## snx41 Sorting nexin-41, Schizosaccharomyces pombe [O60107]

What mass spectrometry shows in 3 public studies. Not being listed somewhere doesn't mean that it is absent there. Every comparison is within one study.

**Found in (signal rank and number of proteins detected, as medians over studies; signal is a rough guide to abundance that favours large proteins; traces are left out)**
  cultured cells | no. 1800 of 3600 (1 study)

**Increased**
  phosphate-free medium for 8 h vs before starvation, in Schizosaccharomyces pombe whole-cell lysates: 1.6x
  phosphate-free medium for 12 h vs before starvation, in Schizosaccharomyces pombe whole-cell lysates: 1.7x
  phosphate-free medium for 24 h vs before starvation, in Schizosaccharomyces pombe whole-cell lysates: 1.8x

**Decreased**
  phosphate starvation for 12 h vs phosphate-replete medium, in culture medium of Schizosaccharomyces pombe cells grown in defined synthetic medium for 12 h: 2.1x (n=3)